**PRKCI Protein kinase C in Bos taurus**

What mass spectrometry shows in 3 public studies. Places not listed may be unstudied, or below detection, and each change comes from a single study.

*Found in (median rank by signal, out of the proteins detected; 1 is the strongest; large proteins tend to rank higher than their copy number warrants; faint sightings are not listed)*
- myoblasts: #900 of 4800 (1 study)
- blastocyst: #1500 of 2300 (1 study)
- submandibular gland: #2000 of 3100 (1 study)

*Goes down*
- primary bovine myoblast lines derived from skeletal muscle and expanded in culture; conventional differentiation medium vs undifferentiated myoblasts in myoblast medium: 1.8x (n=2)